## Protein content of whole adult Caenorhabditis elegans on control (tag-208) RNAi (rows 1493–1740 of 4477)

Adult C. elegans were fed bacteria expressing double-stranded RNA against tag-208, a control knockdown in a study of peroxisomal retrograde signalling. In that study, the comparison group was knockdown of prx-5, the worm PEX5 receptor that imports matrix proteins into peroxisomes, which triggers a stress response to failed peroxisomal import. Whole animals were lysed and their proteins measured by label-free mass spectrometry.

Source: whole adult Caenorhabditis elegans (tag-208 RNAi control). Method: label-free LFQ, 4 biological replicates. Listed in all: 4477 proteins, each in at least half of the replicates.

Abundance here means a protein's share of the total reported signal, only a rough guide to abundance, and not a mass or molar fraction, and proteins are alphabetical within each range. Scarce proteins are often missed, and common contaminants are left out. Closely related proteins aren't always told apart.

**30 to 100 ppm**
acs-11 (Fatty Acid CoA Synthetase family) [Q20264]; acs-22 (Fatty Acid CoA Synthetase family) [A0A131MBB2]; adh-1 (Alcohol dehydrogenase 1) [Q17334]; aipl-1 (AIP1 (Actin Interacting Protein 1) Like) [O17939]; alh-10 (ALdehyde deHydrogenase) [Q18822]; allo-1 (Allophagy receptor allo-1) [Q9U389]; aman-1 (Alpha-mannosidase) [Q20829]; anp-1 (Aminopeptidase) [Q1HB04]; apa-2 (AP-2 complex subunit alpha) [Q22601]; arx-1 (Actin-related protein 3) [Q9N4I0]; atg-3 (Autophagy-related protein 3) [Q9N369]; B0495.7 (Putative endoplasmic reticulum metallopeptidase 1-A) [Q09216]; B0511.6 (RNA helicase) [O61815].
brp-1 (Bypass of Response to Pheromone in yeast) [Q9U1S2]; byn-1 (Uncharacterized protein byn-1) [Q20932]; C01B10.3 (Endonuclease/exonuclease/phosphatase family protein) [Q17543]; C18B2.3 (Uncharacterized protein) [Q18074]; C18E9.4 (NADH dehydrogenase [ubiquinone] 1 beta subcomplex subunit 3) [Q18095]; C25H3.9 (NADH dehydrogenase [ubiquinone] 1 beta subcomplex subunit 5, mitochondrial) [H2KYV1]; C39B5.5 (Cystatin) [C2BR91]; C41G7.9 (TspO/MBR family protein) [B3WFW9]; C46G7.2 (Uncharacterized protein) [O02141]; C47B2.2 (Phosphoribosyltransferase domain-containing protein) [Q9U3L5]; C48E7.1 (Uncharacterized protein) [O02082]; C52E12.1 (RING-type E3 ubiquitin transferase) [Q18782]; C53H9.2 (Large subunit GTPase 1 homolog) [O01826].
cash-1 (CKA And Striatin Homolog) [G5EE12]; cat-4 (GTP cyclohydrolase 1) [Q19980]; ccdc-47 (CCDC (Human Coiled Coil Domain Containing) homolog) [Q23382]; cchl-1 (Probable holocytochrome-c-type synthase) [P53703]; cdap-2 (CD2AP homolog) [Q6A573]; cdkr-3 (CDK5RAP3 protein homolog) [Q9U2Y2]; CELE_F08F8.7 (Ribulose-phosphate 3-epimerase) [Q95ZW2]; CELE_F19B6.1 (Uridine kinase) [Q9U3I7]; CELE_F23D12.11 (GLOBIN domain-containing protein) [C6KRL2]; CELE_F36A2.7 (Cytochrome c oxidase subunit 4) [P90860]; CELE_F38B6.4 (Trifunctional purine biosynthetic protein adenosine-3) [Q20143]; CELE_F42F12.4 (1,2-dihydroxy-3-keto-5-methylthiopentene dioxygenase) [Q20340]; CELE_F45H10.2 (Cytochrome b-c1 complex subunit 8) [O45525].
CELE_F46C5.9 (WD_REPEATS_REGION domain-containing protein) [G5EFD7]; CELE_F47G9.1 (GOLD domain-containing protein) [Q20546]; CELE_F49C12.9 (UBA domain-containing protein) [P90879]; CELE_F49E2.2 (SH3 domain-containing protein) [Q20621]; CELE_F52A8.1 (Uncharacterized protein) [Q20637]; CELE_F52E1.14 (ZP domain-containing protein) [Q2PJ97]; CELE_F53F4.13 (Minor capsid protein) [Q20724]; CELE_K02B12.7 (ADP-ribosylation factor GTPase-activating protein 1) [P90904]; CELE_K02F3.9 (DUF148 domain-containing protein) [Q21151]; CELE_K11H12.7 (Protein sleepless) [P91372]; CELE_M142.5 (AD domain-containing protein) [Q21541]; CELE_R02F2.9 (Large ribosomal subunit protein mL62) [Q95QC2]; CELE_R13A5.10 (CMP/dCMP-type deaminase domain-containing protein) [Q95Y87].
CELE_R151.2 (ribose-phosphate diphosphokinase) [Q6AHR3]; CELE_T01B7.5 (Sas10 C-terminal domain-containing protein) [Q22046]; CELE_T04F3.4 (EF-hand domain-containing protein) [Q22159]; CELE_T04G9.7 (DUF148 domain-containing protein) [Q9TXQ6]; CELE_T12D8.9 (Protein PFC0760c-like) [G5EBU8]; CELE_T13H5.4 (Matrin-type domain-containing protein) [Q22469]; CELE_T23G7.3 (G-patch domain-containing protein) [Q22705]; CELE_T25C12.3 (C-type LECtin) [G5ECR0]; CELE_T25G3.3 (60S ribosomal export protein NMD3) [Q22792]; CELE_T28D6.3 (Cystatin domain-containing protein) [O18156]; CELE_W09C5.1 (Ribosome biogenesis protein NSA2 homolog) [G5EFH0]; CELE_Y10G11A.1 (5-nucleotidase) [Q95ZJ9]; CELE_Y38F2AR.12 (5-oxoprolinase) [A0A9S2].
CELE_Y39A1A.3 (Sjogren's syndrome/scleroderma autoantigen 1 (Autoantigen p27)) [G5EEN7]; CELE_Y41D4B.11 (DUF1014-domain-containing protein) [Q95Y11]; CELE_Y45F10B.13 (Chitin-binding type-2 domain-containing protein) [G5EGA2]; CELE_Y45F10D.4 (NIF system FeS cluster assembly NifU N-terminal domain-containing protein) [O45948]; CELE_Y49E10.16 (Fungal lipase-type domain-containing protein) [Q9XTU5]; CELE_Y53C12B.1 (U3 small nucleolar RNA-associated protein 13 C-terminal domain-containing protein) [O18215]; CELE_Y53G8AR.9 (C3H1-type domain-containing protein) [Q9N3F7]; CELE_Y53H1B.2 (Slit-like 3 protein) [G5EDV7]; CELE_Y57A10A.26 (GST N-terminal domain-containing protein) [Q9NA74]; CELE_Y57E12AL.6 (Uncharacterized protein) [Q9N336]; CELE_Y62H9A.3 (Candidate secreted effector protein) [Q9XWT5]; CELE_Y71G12B.10 (hydroxymethylglutaryl-CoA lyase) [Q95XN1]; CELE_Y82E9BR.14 (Glycolipid transfer protein domain-containing protein) [Q9BKS2].
CELE_ZK1058.9 (Uncharacterized protein) [C9IY22]; CELE_ZK84.1 (Flocculation protein FLO11) [Q23635]; chd-7 (Chromodomain and Helicase Domain protein) [O61845]; cid-1 (Caffeine Induced Death (S. pombe Cid) homolog) [Q09409]; cls-2 (CLASP family of microtubule-binding proteins) [K8ESK4]; col-122 (COLlagen) [Q22183]; col-138 (COLlagen) [A3QM98]; cope-1 (Coatomer subunit epsilon) [O62246]; coq-5 (2-methoxy-6-polyprenyl-1,4-benzoquinol methylase, mitochondrial) [P34666]; cpf-2 (Cleavage and Polyadenylation Factor) [O45577]; cpn-4 (Calponin-homology (CH) domain-containing protein) [O44727]; cpr-4 (Cathepsin B-like cysteine proteinase 4) [P43508]; csn-1 (COP9 signalosome complex subunit 1) [Q9GS00].
csn-2 (COP9 signalosome complex subunit 2) [O01422]; csn-4 (COP9 signalosome complex subunit 4) [Q9N359]; csn-6 (COP9 signalosome complex subunit 6) [Q95PZ0]; cul-3 (Cullin-3) [Q17391]; cyk-7 (Cytokinesis defective protein 7) [P34325]; cyn-15 (CYclophyliN) [Q9U1Q3]; cysl-3 (Cysteine synthase 3) [O01592]; dab-1 (DAB (Drosophila disabled) homolog) [Q8I4G9]; dcap-1 (mRNA-decapping enzyme 1) [Q9N363]; ddb-1 (DNA damage-binding protein 1) [Q21554]; del-6 (DEgenerin Like) [Q8MPW0]; dhs-13 (DeHydrogenases, Short chain) [O16619]; dhs-9 (DeHydrogenases, Short chain) [Q9N538].
disl-2 (DIS3-like exonuclease 2) [Q09568]; ebp-1 (Microtubule End Binding Protein) [Q9GRZ1]; ech-2 (Enoyl-CoA Hydratase) [Q20184]; ech-7 (Enoyl-CoA Hydratase) [Q9NEZ8]; edc-3 (Yeast Enhancer of DeCapping homolog) [Q21740]; egg-5/egg-4 (Inactive protein-tyrosine phosphatase egg-5) [O61789]; ehs-1 (EHS-1) [Q9BIF4]; elc-1 (ELongin C) [Q9BKS1]; emb-5 (Suppressor of Ty 6 homolog) [P34703]; emc-1 (EMC Endoplasmic Membrane protein Complex (Yeast EMC) homolog) [H2L0C0]; emc-2 (EMC Endoplasmic Membrane protein Complex (Yeast EMC) homolog) [O76630]; epn-1 (EPsiN (Endocytic protein) homolog) [Q9BI71]; erh-1 (Enhancer of rudimentary homolog) [Q22640].
erp-44.2 (Endoplasmic reticulum resident protein 44.2) [Q17688]; F23B12.7 (Uncharacterized protein F23B12.7) [Q19753]; F36G3.2 (Uncharacterized protein F36G3.2) [Q09318]; F40F8.1 (UMP-CMP kinase 2) [Q20230]; F56F10.1 (Putative serine protease F56F10.1) [P90893]; far-3 (Fatty Acid/Retinol binding protein) [Q19478]; fem-2 (Protein phosphatase fem-2) [P49594]; gbf-1 (Golgi-specific brefeldin A-resistance guanine nucleotide exchange factor 1 homolog) [G5EGS5]; glb-1 (Globin-like protein) [P30627]; glrx-21 (Glutaredoxin domain-containing protein) [Q9N4P2]; gop-2 (GPN-loop GTPase 1) [P46577]; gsp-1 (Serine/threonine-protein phosphatase PP1-alpha) [Q27497]; gst-42 (Probable maleylacetoacetate isomerase) [Q18938].
hipr-1 (Huntington interacting protein related 1) [Q02328]; his-2 (Histone H3) [P08898]; hmg-3 (FACT complex subunit ssrp1-B) [O01683]; hrpu-2 (Heterogeneous nuclear RibonucleoProtein U) [G4SPY0]; hxk-2 (Phosphotransferase) [Q9XU15]; hxk-3 (Phosphotransferase) [Q9N4A5]; idhg-2 (Isocitrate dehydrogenase) [Q95YD8]; imp-2 (Intramembrane protease 2) [P49049]; isy-1 (Protein isy-1) [Q20716]; K11H3.3 (Putative tricarboxylate transport protein, mitochondrial) [P34519]; kcc-1 (K+/Cl-Cotransporter) [S6FWN4]; klp-18 (Kinesin-like protein) [G5EBX0]; lbp-5 (Fatty acid-binding protein homolog 5) [O01814].
lec-10 (Galectin) [G5EBV4]; let-502 (Rho-associated protein kinase let-502) [P92199]; let-630 (Small ribosomal subunit protein mS39) [Q9N584]; lis-1 (Lissencephaly-1 homolog) [Q9NDC9]; lmd-3 (LysM Domain (Peptidoglycan binding) protein) [Q3Y409]; lmtr-5 (Late endosomal/lysosomal adaptor, Mapk (MAPK) and mToR (MTOR) activator homolog) [O17268]; lpd-9 (LiPid Depleted) [Q22641]; map-1 (Methionine aminopeptidase) [Q965Y1]; mask-1 (Ankyrin repeat and KH domain-containing protein mask-1) [Q21920]; mca-2 (Calcium-transporting ATPase) [Q9TYP9]; mcm-6 (DNA replication licensing factor mcm-6) [P34647]; mct-4 (MonoCarboxylate Transporter family) [H2L0E5]; metl-1 (tRNA (guanine-N(7)-)-methyltransferase) [Q23126].
mpc-2 (Probable mitochondrial pyruvate carrier 2) [O01578]; mppa-1 (Mitochondrial-processing peptidase subunit alpha) [Q95XN2]; mppb-1 (Mitochondrial-processing peptidase subunit beta) [Q23295]; mrpl-37 (Mitochondrial Ribosomal Protein, Large) [O18199]; mrpl-49 (Large ribosomal subunit protein mL49) [Q21939]; mrps-15 (Small ribosomal subunit protein uS15m) [Q9NAP9]; mrps-18C (Large ribosomal subunit protein uL3m) [P49404]; mrps-30 (Mitochondrial Ribosomal Protein, Small) [O61818]; mrps-7 (Small ribosomal subunit protein uS7m) [Q95Q11]; nasp-1 (Protein NASP homolog 1) [Q17886]; nex-3 (Annexin) [Q27473]; nol-14 (NucleOLar protein) [Q9N3Q9]; npp-20 (Protein SEC13 homolog) [Q9N4A7].
npp-3 (Nuclear Pore complex Protein) [Q21436]; npp-8 (Nuclear Pore complex Protein) [Q95Y15]; nubp-1 (Cytosolic Fe-S cluster assembly factor NUBP1 homolog) [Q93459]; nxf-1 (Nuclear RNA export factor 1) [Q9XVS7]; oma-1 (CCCH-type zinc finger protein oma-1) [G5EC86]; pcp-3 (Prolyl Carboxy Peptidase like) [O02252]; perm-2 (PERMeable eggshell) [O44145]; pgp-2 (p-GlycoProtein related) [A0A0K3AWK1]; pinn-4 (Peptidyl-prolyl cis-trans isomerase) [Q9NAF9]; pqn-27 (Prion-like-(Q/N-rich)-domain-bearing protein) [O02238]; rab-10 (Ras-related protein Rab-10) [Q94148]; rabn-5 (RABaptiN (Rab effector)) [Q19088]; ran-5 (Associated with RAN (Nuclear import/export) function) [Q21961].
rde-12 (DEAD-box ATP-dependent RNA helicase rde-12) [P90897]; retr-1 (Retrotransposon-like protein 1) [P34431]; rme-8 (Receptor Mediated Endocytosis) [O62178]; rod-1 (Kinetochore-associated protein rod-1) [Q20849]; rol-1 (ROLler: helically twisted, animals roll when moving) [Q9NA83]; rpa-2 (Replication Protein A homolog) [Q95Y97]; rpb-2 (DNA-directed RNA polymerase II subunit RPB2) [Q10578]; rpb-9 (DNA-directed RNA polymerase II subunit rpb-9) [Q965S0]; rpoa-1 (DNA-directed RNA polymerase subunit) [G5ED21]; rrsr-1 (Ribosome biogenesis regulatory protein homolog) [Q9XVT0]; rsp-2 (Probable splicing factor, arginine/serine-rich 2) [Q23120]; sams-4 (Probable S-adenosylmethionine synthase 4) [P50306]; sart-3 (Spliceosome associated factor 3, U4/U6 recycling protein) [Q17430].
sel-9 (Suppressor/enhancer of lin-12 protein 9) [O17528]; sft-4 (Surfeit locus protein 4 homolog) [Q18864]; skpo-1 (Peroxidase skpo-1) [Q20616]; snr-3 (Probable small nuclear ribonucleoprotein Sm D1) [Q10013]; snx-1 (Sorting NeXin) [Q9GYJ9]; spt-5 (Transcription elongation factor SPT5) [Q21338]; ssp-35 (Sperm Specific family, class P) [Q20815]; sup-26 (SUPpressor) [D5MCQ1]; sup-46 (SUPpressor) [Q9XVS2]; syp-2 (Biogenesis of lysosome-related organelles complex 1 subunit 1) [O76388]; szy-20 (Suppressor of zyg-1 protein 20) [G5EGU9]; T03F6.3 (Glucosamine-6-phosphate deaminase) [Q9XVJ2]; teg-1 (Tumorous Enhancer of Glp-1(Gf)) [Q9NAH3].
tni-4 (Troponin I 4) [O44572]; toe-1 (HEAT repeat-containing protein 1 homolog) [Q23495]; tpxl-1 (TPX2 (Targeting Protein for Xenopus Klp2)-Like) [G5EDE7]; trap-3 (TRanslocon-Associated Protein) [Q95XS1]; ttr-41 (TransThyretin-Related family domain) [Q86NH9]; ttr-8 (TransThyretin-Related family domain) [Q95Y93]; tufm-2 (Mitochondrial elongation factor Tu homologue) [G5EDF5]; uaf-2 (U2AF splicing factor) [Q9U2U0]; uba-5 (Ubiquitin-like modifier-activating enzyme 5) [P91430]; ubc-12 (NEDD8-conjugating enzyme ubc-12) [Q9XVK5]; ubc-20 (UBiquitin Conjugating enzyme) [Q9TZ69]; ubh-3 (Ubiquitin carboxyl-terminal hydrolase) [Q965V9]; ubxn-6 (UBX domain-containing protein 6) [Q8WTJ4].
ufbp-1 (DDRGK domain-containing protein 1) [P34623]; ule-1 (Uterine Lumin Expressed/locailized) [O01780]; ule-3 (Uterine Lumin Expressed/locailized) [Q18947]; unc-112 (Protein unc-112) [Q18685]; unc-132 (NadR/Ttd14 AAA domain-containing protein) [H2L0N0]; unc-85 (Probable histone chaperone asf-1) [Q19326]; upp-1 (Uridine and thymidine phosphorylase) [Q23588]; vem-1 (Protein vem-1) [Q7YZW5]; vha-2 (V-type proton ATPase 16 kDa proteolipid subunit 2/3) [P34546]; vps-20 (Related to yeast Vacuolar Protein Sorting factor) [Q9BL60]; vps-28 (Vacuolar protein sorting-associated protein 28 homolog) [Q9NA26]; vps-35 (Vacuolar protein sorting-associated protein 35) [Q21053]; vps-60 (Related to yeast Vacuolar Protein Sorting factor) [O16458].
xpo-2 (EXPOrtin (Nuclear export receptor)) [Q965V4]; Y45G12B.3 (L-2-hydroxyglutarate dehydrogenase, mitochondrial) [Q9N4Z0]; Y48B6A.1 (Ribosome biogenesis protein BOP1 homolog) [Q9U2A9]; Y52B11A.8 (Phospholipase A2-like protein Y52B11A.8) [Q9U256]; Y54E10A.11 (E3 ubiquitin-protein ligase listerin) [Q65XX2]; Y57G11C.3 (Putative 6-phosphogluconolactonase) [O18229]; ZC412.3 (Uncharacterized protein ZC412.3) [Q23307]; ZK1073.1 (Uncharacterized protein ZK1073.1) [O02485]; ZK1320.3 (Uncharacterized protein ZK1320.3) [Q09365]; ZK512.2 (Probable ATP-dependent RNA helicase DDX55 homolog) [P34640]; ZK686.3 (Probable dolichyl-diphosphooligosaccharide--protein glycosyltransferase subunit 3) [P34669]; znf-593 (Zinc finger protein 593 homolog) [Q9U239]; zwl-1 (Protein zwilch homolog) [Q95XP9].
zyg-12 (Zygote defective protein 12) [Q23529].